# Protein abundance in mouse lung after saline injection (rows 1–457 of 2742)

Whole lungs were collected from control mice that received saline in place of Bothrops jararaca venom, as the baseline for a study of venom-induced lung injury. Bothrops venoms are rich in metalloproteinases, serine proteases and phospholipases that cause bleeding, coagulopathy and inflammation, and can damage organs far from the bite.

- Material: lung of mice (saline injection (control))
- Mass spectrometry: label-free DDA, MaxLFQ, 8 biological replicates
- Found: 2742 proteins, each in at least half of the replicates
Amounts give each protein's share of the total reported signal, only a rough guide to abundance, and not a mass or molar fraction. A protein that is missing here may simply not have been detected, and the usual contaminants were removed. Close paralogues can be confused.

Gene	Accession	Name	Share (%)
Hba	P01942	Hemoglobin subunit alpha	6.8
Hbb-b1	P02088	Hemoglobin subunit beta-1	5.8
Actb	P60710	Actin, cytoplasmic 1	3.7
Hbb-b2	P02089	Hemoglobin subunit beta-2	3.3
Selenbp1	P17563	Methanethiol oxidase	3.2
Alb	P07724	Albumin	1.8
Cbr2	P08074	Carbonyl reductase [NADPH] 2	1.8
Acta2	P62737	Actin, aortic smooth muscle	1.4
Tubb5	P99024	Tubulin beta-5 chain	1.1
Prdx6	O08709	Peroxiredoxin-6	1
Ager	Q62151	Advanced glycosylation end product-specific receptor	0.94
Msn	P26041	Moesin	0.89
Tubb4b	P68372	Tubulin beta-4B chain	0.76
H2bc9	Q64478	Histone H2B type 1-H	0.6
Hist2h2aa1	Q6GSS7	Histone H2A type 2-A	0.57
Eef1a1	P10126	Elongation factor 1-alpha 1	0.56
Tuba4a	P68368	Tubulin alpha-4A chain	0.55
H4c1	P62806	Histone H4	0.54
H2az1	P0C0S6	Histone H2A.Z	0.52
Mdh2	P08249	Malate dehydrogenase, mitochondrial	0.49
Aldh1a1	P24549	Aldehyde dehydrogenase 1A1	0.48
Dpysl2	O08553	Dihydropyrimidinase-related protein 2	0.45
Serpina1c	Q00896	Alpha-1-antitrypsin 1-3	0.44
Vim	P20152	Vimentin	0.44
Inmt	P40936	Indolethylamine N-methyltransferase	0.43
Gstm1	P10649	Glutathione S-transferase Mu 1	0.39
Ywhaz	P63101	14-3-3 protein zeta/delta	0.39
Serpina3k	P07759	Serine protease inhibitor A3K	0.38
Atp5f1b	P56480	ATP synthase F(1) complex catalytic subunit beta, mitochondrial	0.38
Gapdh	P16858	Glyceraldehyde-3-phosphate dehydrogenase	0.37
Anxa5	P48036	Annexin A5	0.36
Tagln2	Q9WVA4	Transgelin-2	0.35
Cavin1	O54724	Caveolae-associated protein 1	0.34
Cavin2	Q63918	Caveolae-associated protein 2	0.32
Tuba1a	P68369	Tubulin alpha-1A chain	0.3
Cdc42	P60766	Cell division control protein 42 homolog	0.3
Ppia	P17742	Peptidyl-prolyl cis-trans isomerase A	0.29
H3c2	P84228	Histone H3.2	0.29
Ywhag	P61982	14-3-3 protein gamma	0.27
Prdx1	P35700	Peroxiredoxin-1	0.27
Hspa8	P63017	Heat shock cognate 71 kDa protein	0.27
Aldh2	P47738	Aldehyde dehydrogenase, mitochondrial	0.27
Atp5f1a	Q03265	ATP synthase F(1) complex subunit alpha, mitochondrial	0.26
Ehd2	Q8BH64	EH domain-containing protein 2	0.25
Crip2	Q9DCT8	Cysteine-rich protein 2	0.25
Ces1d	Q8VCT4	Carboxylesterase 1D	0.25
Krt7	Q9DCV7	Keratin, type II cytoskeletal 7	0.25
Hsp90ab1	P11499	Heat shock protein HSP 90-beta	0.24
Pdia3	P27773	Protein disulfide-isomerase A3	0.24
Nme2	Q01768	Nucleoside diphosphate kinase B	0.24
Gstp1	P19157	Glutathione S-transferase P 1	0.23
Hspa5	P20029	Endoplasmic reticulum chaperone BiP	0.22
Arhgdia	Q99PT1	Rho GDP-dissociation inhibitor 1	0.22
Slc25a4	P48962	ADP/ATP translocase 1	0.22
Itgb1	P09055	Integrin beta-1	0.22
Dstn	Q9R0P5	Destrin	0.22
Hnrnpa2b1	O88569	Heterogeneous nuclear ribonucleoproteins A2/B1	0.22
Pfn1	P62962	Profilin-1	0.21
Tln1	P26039	Talin-1	0.21
Flna	Q8BTM8	Filamin-A	0.21
Pkm	P52480	Pyruvate kinase PKM	0.21
Myh14	Q6URW6	Myosin-14	0.2
Hmgb1	P63158	High mobility group protein B1	0.2
Gsta3	P30115	Glutathione S-transferase A3	0.2
Lyz2	P08905	Lysozyme C-2	0.2
Vcl	Q64727	Vinculin	0.19
Acadvl	P50544	Very long-chain specific acyl-CoA dehydrogenase, mitochondrial	0.19
Scgb1a1	Q06318	Uteroglobin	0.19
Clic5	Q8BXK9	Chloride intracellular channel protein 5	0.19
Calr	P14211	Calreticulin	0.19
H1-4	P43274	Histone H1.4	0.19
Myl12b	Q3THE2	Myosin regulatory light chain 12B	0.19
H1-2	P15864	Histone H1.2	0.19
Tubb2a	Q7TMM9	Tubulin beta-2A chain	0.19
Ldha	P06151	L-lactate dehydrogenase A chain	0.18
Lmna	P48678	Prelamin-A/C	0.18
Apoa1	Q00623	Apolipoprotein A-I	0.18
Fmo2	Q8K2I3	Dimethylaniline monooxygenase [N-oxide-forming] 2	0.18
Prdx2	Q61171	Peroxiredoxin-2	0.17
Sptan1	P16546	Spectrin alpha chain, non-erythrocytic 1	0.17
Actn4	P57780	Alpha-actinin-4	0.17
Gsn	P13020	Gelsolin	0.17
Rac1	P63001	Ras-related C3 botulinum toxin substrate 1	0.17
Tpm1	P58771	Tropomyosin alpha-1 chain	0.16
Anxa3	O35639	Annexin A3	0.16
Hpx	Q91X72	Hemopexin	0.16
Cfl1	P18760	Cofilin-1	0.16
Anxa2	P07356	Annexin A2	0.16
Tkt	P40142	Transketolase	0.16
Actbl2	Q8BFZ3	Beta-actin-like protein 2	0.16
Akr1b1	P45376	Aldo-keto reductase family 1 member B1	0.15
Sptbn1	Q62261	Spectrin beta chain, non-erythrocytic 1	0.14
Aldoa	P05064	Fructose-bisphosphate aldolase A	0.14
P4hb	P09103	Protein disulfide-isomerase	0.14
Cav1	P49817	Caveolin-1	0.14
Rhoa	Q9QUI0	Transforming protein RhoA	0.14
Rap1b	Q99JI6	Ras-related protein Rap-1b	0.14
Myh9	Q8VDD5	Myosin-9	0.14
Tppp3	Q9CRB6	Tubulin polymerization-promoting protein family member 3	0.14
Cyp2f2	P33267	Cytochrome P450 2F2	0.13
Acta1	P68134	Actin, alpha skeletal muscle	0.13
Nherf2	Q9JHL1	Na(+)/H(+) exchange regulatory cofactor NHE-RF2	0.13
Ca2	P00920	Carbonic anhydrase 2	0.13
Idh2	P54071	Isocitrate dehydrogenase [NADP], mitochondrial	0.13
Fasn	P19096	Fatty acid synthase	0.12
Chil3	O35744	Chitinase-like protein 3	0.12
Hsp90b1	P08113	Endoplasmin	0.12
Eef2	P58252	Elongation factor 2	0.12
Hnrnpa3	Q8BG05	Heterogeneous nuclear ribonucleoprotein A3	0.12
Lmnb1	P14733	Lamin-B1	0.12
Cyb5r3	Q9DCN2	NADH-cytochrome b5 reductase 3	0.11
Prdx5	P99029	Peroxiredoxin-5, mitochondrial	0.11
Rpsa	P14206	Small ribosomal subunit protein uS2	0.11
Cat	P24270	Catalase	0.11
Cd36	Q08857	Platelet glycoprotein 4	0.11
Got2	P05202	Aspartate aminotransferase, mitochondrial	0.11
Ehd4	Q9EQP2	EH domain-containing protein 4	0.11
Hdlbp	Q8VDJ3	Vigilin	0.11
Hsp90aa1	P07901	Heat shock protein HSP 90-alpha	0.11
Gstm2	P15626	Glutathione S-transferase Mu 2	0.11
Ywhab	Q9CQV8	14-3-3 protein beta/alpha	0.11
Mdh1	P14152	Malate dehydrogenase, cytoplasmic	0.11
Rps3a	P97351	Small ribosomal subunit protein eS1	0.11
Eif5a	P63242	Eukaryotic translation initiation factor 5A-1	0.11
Ywhah	P68510	14-3-3 protein eta	0.11
Tf	Q921I1	Serotransferrin	0.11
Rps18	P62270	Small ribosomal subunit protein uS13	0.1
Ran	P62827	GTP-binding nuclear protein Ran	0.1
Capza2	P47754	F-actin-capping protein subunit alpha-2	0.1
Gpi	P06745	Glucose-6-phosphate isomerase	0.1
Ahsg	P29699	Alpha-2-HS-glycoprotein	0.1
Rps25	P62852	Small ribosomal subunit protein eS25	0.1
Anxa1	P10107	Annexin A1	0.1
Pgk1	P09411	Phosphoglycerate kinase 1	0.1
Ace	P09470	Angiotensin-converting enzyme	0.1
Hspb1	P14602	Heat shock protein beta-1	0.1
Cltc	Q68FD5	Clathrin heavy chain 1	0.099
Ywhaq	P68254	14-3-3 protein theta	0.099
Cox6a1	P43024	Cytochrome c oxidase subunit 6A1, mitochondrial	0.099
Atp5pd	Q9DCX2	ATP synthase peripheral stalk subunit d, mitochondrial	0.099
Canx	P35564	Calnexin	0.098
Iqgap1	Q9JKF1	Ras GTPase-activating-like protein IQGAP1	0.098
S100a9	P31725	Protein S100-A9	0.098
Wdr1	O88342	WD repeat-containing protein 1	0.096
Csrp1	P97315	Cysteine and glycine-rich protein 1	0.096
Rsu1	Q01730	Ras suppressor protein 1	0.096
Arpc3	Q9JM76	Actin-related protein 2/3 complex subunit 3	0.095
Slc4a1	P04919	Band 3 anion transport protein	0.094
Rpl7	P14148	Large ribosomal subunit protein uL30	0.093
Mtco2	P00405	Cytochrome c oxidase subunit 2	0.093
Vcp	Q01853	Transitional endoplasmic reticulum ATPase	0.092
Ilk	O55222	Scaffold protein ILK	0.091
Pakap	O54931	PALM2-AKAP2 fusion protein	0.09
Slc25a3	Q8VEM8	Solute carrier family 25 member 3	0.09
Ngp	O08692	Neutrophilic granule protein	0.09
Ehd1	Q9WVK4	EH domain-containing protein 1	0.089
Rps20	P60867	Small ribosomal subunit protein uS10	0.088
Actn1	Q7TPR4	Alpha-actinin-1	0.087
Cnn2	Q08093	Calponin-2	0.086
Ezr	P26040	Ezrin	0.086
Gnb1	P62874	Guanine nucleotide-binding protein G(I)/G(S)/G(T) subunit beta-1	0.086
Hadh	Q61425	Hydroxyacyl-coenzyme A dehydrogenase, mitochondrial	0.086
Slc25a5	P51881	ADP/ATP translocase 2	0.085
Aqp1	Q02013	Aquaporin-1	0.085
Cox4i1	P19783	Cytochrome c oxidase subunit 4 isoform 1, mitochondrial	0.084
Ctnna1	P26231	Catenin alpha-1	0.083
Acaa2	Q8BWT1	3-ketoacyl-CoA thiolase, mitochondrial	0.082
Cs	Q9CZU6	Citrate synthase, mitochondrial	0.081
Gdi2	Q61598	Rab GDP dissociation inhibitor beta	0.081
Ppib	P24369	Peptidyl-prolyl cis-trans isomerase B	0.08
Rps4x	P62702	Small ribosomal subunit protein eS4	0.08
Marcks	P26645	Myristoylated alanine-rich C-kinase substrate	0.08
Myo1c	Q9WTI7	Unconventional myosin-Ic	0.08
Ppp2r1a	Q76MZ3	Serine/threonine-protein phosphatase 2A 65 kDa regulatory subunit A alpha isoform	0.079
Vat1	Q62465	Synaptic vesicle membrane protein VAT-1 homolog	0.079
Aco2	Q99KI0	Aconitate hydratase, mitochondrial	0.079
Icam1	P13597	Intercellular adhesion molecule 1	0.078
Pzp	Q61838	Pregnancy zone protein	0.078
Rab11b	P46638	Ras-related protein Rab-11B	0.078
Septin7	O55131	Septin-7	0.077
Tpt1	P63028	Translationally-controlled tumor protein	0.077
Prx	O55103	Periaxin	0.077
Blvrb	Q923D2	Flavin reductase (NADPH)	0.077
Fermt2	Q8CIB5	Fermitin family homolog 2	0.076
Actr3	Q99JY9	Actin-related protein 3	0.076
Rps14	P62264	Small ribosomal subunit protein uS11	0.076
Cct6a	P80317	T-complex protein 1 subunit zeta	0.076
Cap1	P40124	Adenylyl cyclase-associated protein 1	0.075
Anxa6	P14824	Annexin A6	0.075
Tmsb4x	P20065	Thymosin beta-4	0.074
Clic3	Q9D7P7	Chloride intracellular channel protein 3	0.074
Rab1a	P62821	Ras-related protein Rab-1A	0.074
Tpi1	P17751	Triosephosphate isomerase	0.074
Capzb	P47757	F-actin-capping protein subunit beta	0.074
Serpinh1	P19324	Serpin H1	0.074
Rab14	Q91V41	Ras-related protein Rab-14	0.074
Capza1	P47753	F-actin-capping protein subunit alpha-1	0.073
Myl6	Q60605	Myosin light polypeptide 6	0.073
Plec	Q9QXS1	Plectin	0.073
Ckb	Q04447	Creatine kinase B-type	0.072
Hnrnpa1	P49312	Heterogeneous nuclear ribonucleoprotein A1	0.072
Fabp5	Q05816	Fatty acid-binding protein 5	0.072
Gnai2	P08752	Guanine nucleotide-binding protein G(i) subunit alpha-2	0.072
Ywhae	P62259	14-3-3 protein epsilon	0.071
Calm1	P0DP26	Calmodulin-1	0.071
Gprc5a	Q8BHL4	Retinoic acid-induced protein 3	0.071
Clic4	Q9QYB1	Chloride intracellular channel protein 4	0.071
Arf1	P84078	ADP-ribosylation factor 1	0.071
Rps15a	P62245	Small ribosomal subunit protein uS8	0.071
Tns1	E9Q0S6	Tensin-1	0.07
Lgals1	P16045	Galectin-1	0.07
Rpl6	P47911	Large ribosomal subunit protein eL6	0.069
Tst	P52196	Thiosulfate sulfurtransferase	0.069
B2m	P01887	Beta-2-microglobulin	0.068
Lcp1	Q61233	Plastin-2	0.067
Pls3	Q99K51	Plastin-3	0.067
Atp1a1	Q8VDN2	Sodium/potassium-transporting ATPase subunit alpha-1	0.067
Rps19	Q9CZX8	Small ribosomal subunit protein eS19	0.067
Hnrnpu	Q8VEK3	Heterogeneous nuclear ribonucleoprotein U	0.067
Eif4a1	P60843	Eukaryotic initiation factor 4A-I	0.066
Fmo1	P50285	Flavin-containing monooxygenase 1	0.066
Anp32a	O35381	Acidic leucine-rich nuclear phosphoprotein 32 family member A	0.065
Ptbp1	P17225	Polypyrimidine tract-binding protein 1	0.065
Rpl5	P47962	Large ribosomal subunit protein uL18	0.065
Scp2	P32020	Sterol carrier protein 2	0.065
Glud1	P26443	Glutamate dehydrogenase 1, mitochondrial	0.065
Hspd1	P63038	60 kDa heat shock protein, mitochondrial	0.064
Uqcrc1	Q9CZ13	Cytochrome b-c1 complex subunit 1, mitochondrial	0.064
Atp2a2	O55143	Sarcoplasmic/endoplasmic reticulum calcium ATPase 2	0.064
Arpc4	P59999	Actin-related protein 2/3 complex subunit 4	0.064
Oat	P29758	Ornithine aminotransferase, mitochondrial	0.064
Rps2	P25444	Small ribosomal subunit protein uS5	0.064
Igkc	P01837	Immunoglobulin kappa constant	0.063
Serpina1b	P22599	Alpha-1-antitrypsin 1-2	0.063
Tagln	P37804	Transgelin	0.063
S100a10	P08207	Protein S100-A10	0.063
Lyz1	P17897	Lysozyme C-1	0.063
Ogdh	Q60597	2-oxoglutarate dehydrogenase complex component E1	0.063
Rps16	P14131	Small ribosomal subunit protein uS9	0.062
Gpx1	P11352	Glutathione peroxidase 1	0.061
Npm1	Q61937	Nucleophosmin	0.061
Hspe1	Q64433	10 kDa heat shock protein, mitochondrial	0.061
Taldo1	Q93092	Transaldolase	0.061
Decr1	Q9CQ62	2,4-dienoyl-CoA reductase [(3E)-enoyl-CoA-producing], mitochondrial	0.061
Rpl14	Q9CR57	Large ribosomal subunit protein eL14	0.06
Rps3	P62908	Small ribosomal subunit protein uS3	0.06
Ckm	P07310	Creatine kinase M-type	0.06
Rpl7a	P12970	Large ribosomal subunit protein eL8	0.06
Rplp0	P14869	Large ribosomal subunit protein uL10	0.06
Tmpo	Q61029	Lamina-associated polypeptide 2, isoforms beta/delta/epsilon/gamma	0.06
Nap1l1	P28656	Nucleosome assembly protein 1-like 1	0.06
Tpm3	P21107	Tropomyosin alpha-3 chain	0.06
Rbm3	O89086	RNA-binding protein 3	0.06
Eno1	P17182	Alpha-enolase	0.06
Rps29	P62274	Small ribosomal subunit protein uS14	0.06
Rpl27	P61358	Large ribosomal subunit protein eL27	0.059
Hpgd	Q8VCC1	15-hydroxyprostaglandin dehydrogenase [NAD(+)]	0.058
Acly	Q91V92	ATP-citrate synthase	0.058
H1-0	P10922	Histone H1.0	0.058
Coro1c	Q9WUM4	Coronin-1C	0.058
Rps10	P63325	Small ribosomal subunit protein eS10	0.058
Hadhb	Q99JY0	Trifunctional enzyme subunit beta, mitochondrial	0.057
Gsto1	O09131	Glutathione S-transferase omega-1	0.057
Krt19	P19001	Keratin, type I cytoskeletal 19	0.057
Vapa	Q9WV55	Vesicle-associated membrane protein-associated protein A	0.057
Myh6	Q02566	Myosin-6	0.057
Pcbp1	P60335	Poly(rC)-binding protein 1	0.057
Cd9	P40240	CD9 antigen	0.056
Hnrnpk	P61979	Heterogeneous nuclear ribonucleoprotein K	0.056
Vdac2	Q60930	Non-selective voltage-gated ion channel VDAC2	0.056
Eif4a3	Q91VC3	Eukaryotic initiation factor 4A-III	0.056
Wars1	P32921	Tryptophan--tRNA ligase, cytoplasmic	0.056
Cotl1	Q9CQI6	Coactosin-like protein	0.056
Krt18	P05784	Keratin, type I cytoskeletal 18	0.056
Rps7	P62082	Small ribosomal subunit protein eS7	0.056
S100a11	P50543	Protein S100-A11	0.056
Idh1	O88844	Isocitrate dehydrogenase [NADP] cytoplasmic	0.056
Park7	Q99LX0	Parkinson disease protein 7 homolog	0.055
Serpinb6	Q60854	Serpin B6	0.055
Crip1	P63254	Cysteine-rich protein 1	0.055
Uqcrc2	Q9DB77	Cytochrome b-c1 complex subunit 2, mitochondrial	0.055
Mylk	Q6PDN3	Myosin light chain kinase, smooth muscle	0.055
Dync1h1	Q9JHU4	Cytoplasmic dynein 1 heavy chain 1	0.055
Parva	Q9EPC1	Alpha-parvin	0.054
Por	P37040	NADPH--cytochrome P450 reductase	0.054
Lgals3	P16110	Galectin-3	0.054
Rpl10a	P53026	Large ribosomal subunit protein uL1	0.054
Fhl1	P97447	Four and a half LIM domains protein 1	0.054
Gnb2	P62880	Guanine nucleotide-binding protein G(I)/G(S)/G(T) subunit beta-2	0.054
Tjp1	P39447	Tight junction protein 1	0.053
Acadl	P51174	Long-chain specific acyl-CoA dehydrogenase, mitochondrial	0.053
Sec14l2	Q99J08	SEC14-like protein 2	0.053
Ndufa4	Q62425	Cytochrome c oxidase subunit NDUFA4	0.053
Rps13	P62301	Small ribosomal subunit protein uS15	0.053
Lasp1	Q61792	LIM and SH3 domain protein 1	0.053
Pgam1	Q9DBJ1	Phosphoglycerate mutase 1	0.052
Ctnnd1	P30999	Catenin delta-1	0.052
Bcam	Q9R069	Basal cell adhesion molecule	0.052
Des	P31001	Desmin	0.052
Pxn	Q8VI36	Paxillin	0.051
Capn2	O08529	Calpain-2 catalytic subunit	0.051
S100a8	P27005	Protein S100-A8	0.051
C3	P01027	Complement C3	0.051
Gimap4	Q99JY3	GTPase IMAP family member 4	0.051
S100a6	P14069	Protein S100-A6	0.051
Fgg	Q8VCM7	Fibrinogen gamma chain	0.051
Actr2	P61161	Actin-related protein 2	0.051
Pdia6	Q922R8	Protein disulfide-isomerase A6	0.051
Sod1	P08228	Superoxide dismutase [Cu-Zn]	0.051
Rpl15	Q9CZM2	Large ribosomal subunit protein eL15	0.051
Arpc1b	Q9WV32	Actin-related protein 2/3 complex subunit 1B	0.05
Rtn3	Q9ES97	Reticulon-3	0.05
Rala	P63321	Ras-related protein Ral-A	0.05
Pgd	Q9DCD0	6-phosphogluconate dehydrogenase, decarboxylating	0.05
Uba1	Q02053	Ubiquitin-like modifier-activating enzyme 1	0.05
Hmgb2	P30681	High mobility group protein B2	0.05
Bgn	P28653	Biglycan	0.05
Rhog	P84096	Rho-related GTP-binding protein RhoG	0.05
Cox6b1	P56391	Cytochrome c oxidase subunit 6B1	0.05
Coro1a	O89053	Coronin-1A	0.049
Rpl17	Q9CPR4	Large ribosomal subunit protein uL22	0.049
Rdx	P26043	Radixin	0.049
Flnb	Q80X90	Filamin-B	0.049
Hnrnpl	Q8R081	Heterogeneous nuclear ribonucleoprotein L	0.049
Cyc1	Q9D0M3	Cytochrome c1, heme protein, mitochondrial	0.049
Tpp1	O89023	Tripeptidyl-peptidase 1	0.049
Ddx39b	Q9Z1N5	Spliceosome RNA helicase Ddx39b	0.049
Psmb4	P99026	Proteasome subunit beta type-4	0.049
Rps15	P62843	Small ribosomal subunit protein uS19	0.049
Vamp3	P63024	Vesicle-associated membrane protein 3	0.049
Rab1b	Q9D1G1	Ras-related protein Rab-1B	0.049
Sh3bgrl3	Q91VW3	SH3 domain-binding glutamic acid-rich-like protein 3	0.049
Cldn18	P56857	Claudin-18	0.049
Atp5me	Q06185	ATP synthase F(0) complex subunit e, mitochondrial	0.048
Adk	P55264	Adenosine kinase	0.048
Ctsd	P18242	Cathepsin D	0.048
Tpm2	P58774	Tropomyosin beta chain	0.048
Rpl12	P35979	Large ribosomal subunit protein uL11	0.048
Atp5po	Q9DB20	ATP synthase peripheral stalk subunit OSCP, mitochondrial	0.048
Vdac1	Q60932	Non-selective voltage-gated ion channel VDAC1	0.048
Gna11	P21278	Guanine nucleotide-binding protein subunit alpha-11	0.048
Rab7a	P51150	Ras-related protein Rab-7a	0.048
Ncl	P09405	Nucleolin	0.048
Cox6c	Q9CPQ1	Cytochrome c oxidase subunit 6C	0.048
Hnrnpf	Q9Z2X1	Heterogeneous nuclear ribonucleoprotein F	0.048
Atp5pb	Q9CQQ7	ATP synthase peripheral stalk subunit b, mitochondrial	0.047
Rpl29	P47915	Large ribosomal subunit protein eL29	0.047
Ap2m1	P84091	AP-2 complex subunit mu	0.047
Cnn1	Q08091	Calponin-1	0.047
Rpl35	Q6ZWV7	Large ribosomal subunit protein uL29	0.047
Hsd11b1	P50172	11-beta-hydroxysteroid dehydrogenase 1	0.047
Tpm4	Q6IRU2	Tropomyosin alpha-4 chain	0.047
Samhd1	Q60710	Deoxynucleoside triphosphate triphosphohydrolase SAMHD1	0.047
Rras	P10833	Ras-related protein R-Ras	0.047
Kiaa1671	Q8BRV5	Uncharacterized protein KIAA1671	0.047
Dpep1	P31428	Dipeptidase 1	0.046
Psma5	Q9Z2U1	Proteasome subunit alpha type-5	0.046
Psma7	Q9Z2U0	Proteasome subunit alpha type-7	0.046
Glod4	Q9CPV4	Glyoxalase domain-containing protein 4	0.046
Rpl13	P47963	Large ribosomal subunit protein eL13	0.046
Hint1	P70349	Adenosine 5'-monophosphoramidase HINT1	0.045
Ube2l3	P68037	Ubiquitin-conjugating enzyme E2 L3	0.045
Hibadh	Q99L13	3-hydroxyisobutyrate dehydrogenase, mitochondrial	0.045
Rps9	Q6ZWN5	Small ribosomal subunit protein uS4	0.045
Uqcrb	Q9D855	Cytochrome b-c1 complex subunit 7	0.045
Ldhb	P16125	L-lactate dehydrogenase B chain	0.045
Etfb	Q9DCW4	Electron transfer flavoprotein subunit beta	0.045
Jup	Q02257	Junction plakoglobin	0.044
Cnot1	Q6ZQ08	CCR4-NOT transcription complex subunit 1	0.044
Mug1	P28665	Murinoglobulin-1	0.044
Map4	P27546	Microtubule-associated protein 4	0.044
Hnrnpd	Q60668	Heterogeneous nuclear ribonucleoprotein D0	0.044
Idh3a	Q9D6R2	Isocitrate dehydrogenase [NAD] subunit alpha, mitochondrial	0.044
Mcam	Q8R2Y2	Cell surface glycoprotein MUC18	0.044
Ube2n	P61089	Ubiquitin-conjugating enzyme E2 N	0.044
Eef1d	P57776	Elongation factor 1-delta	0.044
Epb41l2	O70318	Band 4.1-like protein 2	0.043
Rpl4	Q9D8E6	Large ribosomal subunit protein uL4	0.043
Prep	Q9QUR6	Prolyl endopeptidase	0.043
Rpl23	P62830	Large ribosomal subunit protein uL14	0.043
Adh1	P00329	Alcohol dehydrogenase 1	0.043
Ahcy	P50247	Adenosylhomocysteinase	0.043
Acaa1a	Q921H8	3-ketoacyl-CoA thiolase A, peroxisomal	0.043
Rps12	P63323	Small ribosomal subunit protein eS12	0.043
Rpl27a	P14115	Large ribosomal subunit protein uL15	0.043
Stip1	Q60864	Stress-induced-phosphoprotein 1	0.043
Rpl10	Q6ZWV3	Large ribosomal subunit protein uL16	0.043
Eci1	P42125	Enoyl-CoA delta isomerase 1, mitochondrial	0.043
Cyp2b10	P12791	Cytochrome P450 2B10	0.043
Srsf3	P84104	Serine/arginine-rich splicing factor 3	0.042
Rap1a	P62835	Ras-related protein Rap-1A	0.042
Rpl3	P27659	Large ribosomal subunit protein uL3	0.042
Rack1	P68040	Small ribosomal subunit protein RACK1	0.042
Dync1i2	O88487	Cytoplasmic dynein 1 intermediate chain 2	0.042
Apoe	P08226	Apolipoprotein E	0.042
Rpl8	P62918	Large ribosomal subunit protein uL2	0.041
Etfa	Q99LC5	Electron transfer flavoprotein subunit alpha, mitochondrial	0.041
Septin11	Q8C1B7	Septin-11	0.041
Rpl34	Q9D1R9	Large ribosomal subunit protein eL34	0.041
Hdgf	P51859	Hepatoma-derived growth factor	0.041
Septin2	P42208	Septin-2	0.041
Rps17	P63276	Small ribosomal subunit protein eS17	0.041
Rpl19	P84099	Large ribosomal subunit protein eL19	0.041
Echs1	Q8BH95	Enoyl-CoA hydratase, mitochondrial	0.041
Hnrnpab	Q99020	Heterogeneous nuclear ribonucleoprotein A/B	0.04
Rps6	P62754	Small ribosomal subunit protein eS6	0.04
Actr1a	P61164	Alpha-centractin	0.04
Acat1	Q8QZT1	Acetyl-CoA acetyltransferase, mitochondrial	0.04
Arpc5	Q9CPW4	Actin-related protein 2/3 complex subunit 5	0.04
Prelp	Q9JK53	Prolargin	0.04
Eml2	Q7TNG5	Echinoderm microtubule-associated protein-like 2	0.04
Dnm2	P39054	Dynamin-2	0.04
Napsa	O09043	Napsin-A	0.04
Arpc2	Q9CVB6	Actin-related protein 2/3 complex subunit 2	0.04
Rpl18	P35980	Large ribosomal subunit protein eL18	0.039
Uqcrfs1	Q9CR68	Cytochrome b-c1 complex subunit Rieske, mitochondrial	0.039
Pnp	P23492	Purine nucleoside phosphorylase	0.039
Capns1	O88456	Calpain small subunit 1	0.039
Cryab	P23927	Alpha-crystallin B chain	0.039
Dguok	Q9QX60	Deoxyguanosine kinase, mitochondrial	0.039
Rps24	P62849	Small ribosomal subunit protein eS24	0.039
Psma1	Q9R1P4	Proteasome subunit alpha type-1	0.039
Mapre1	Q61166	Microtubule-associated protein RP/EB family member 1	0.039
Pdia4	P08003	Protein disulfide-isomerase A4	0.039
Ube2v2	Q9D2M8	Ubiquitin-conjugating enzyme E2 variant 2	0.039
Cyp4b1	Q64462	Cytochrome P450 4B1	0.038
Cct2	P80314	T-complex protein 1 subunit beta	0.038
Atp5f1c	Q91VR2	ATP synthase F(1) complex subunit gamma, mitochondrial	0.038
Tnnt2	P50752	Troponin T, cardiac muscle	0.038
Akr1a1	Q9JII6	Aldo-keto reductase family 1 member A1	0.038
Eef1g	Q9D8N0	Elongation factor 1-gamma	0.038
Myl7	Q9QVP4	Myosin regulatory light chain 2, atrial isoform	0.038
Hadha	Q8BMS1	Trifunctional enzyme subunit alpha, mitochondrial	0.038
Aldh6a1	Q9EQ20	Methylmalonate-semialdehyde/malonate-semialdehyde dehydrogenase [acylating], mitochondrial	0.038
Gmfb	Q9CQI3	Glia maturation factor beta	0.038
Rps28	P62858	Small ribosomal subunit protein eS28	0.038
Dynll1	P63168	Dynein light chain 1, cytoplasmic	0.037
Cox5a	P12787	Cytochrome c oxidase subunit 5A, mitochondrial	0.037
Gsta4	P24472	Glutathione S-transferase A4	0.037
Reep5	Q60870	Receptor expression-enhancing protein 5	0.037
Atp6v1a	P50516	V-type proton ATPase catalytic subunit A	0.037
Cav2	Q9WVC3	Caveolin-2	0.037
Rpl24	Q8BP67	Large ribosomal subunit protein eL24	0.037
Capg	P24452	Macrophage-capping protein	0.037
Pak2	Q8CIN4	Serine/threonine-protein kinase PAK 2	0.037
Eif2s3x	Q9Z0N1	Eukaryotic translation initiation factor 2 subunit 3, X-linked	0.037
Rab10	P61027	Ras-related protein Rab-10	0.036
Nampt	Q99KQ4	Nicotinamide phosphoribosyltransferase	0.036
Cmpk1	Q9DBP5	UMP-CMP kinase	0.036
Kpnb1	P70168	Importin subunit beta-1	0.036
Myo1b	P46735	Unconventional myosin-Ib	0.036
Uqcr10	Q8R1I1	Cytochrome b-c1 complex subunit 9	0.036
Coro1b	Q9WUM3	Coronin-1B	0.036
Eef1b	O70251	Elongation factor 1-beta	0.036
Dnpep	Q9Z2W0	Aspartyl aminopeptidase	0.036
Ddx5	Q61656	Probable ATP-dependent RNA helicase DDX5	0.036
Set	Q9EQU5	Protein SET	0.036

Hemoglobin chains and albumin rank near the top because the lung holds a large volume of blood. Lung-typical proteins such as the alveolar type I cell marker Ager, carbonyl reductase 2 and methanethiol oxidase (Selenbp1) are also among the most abundant, alongside smooth muscle actin and caveolae proteins from the vascular and alveolar walls.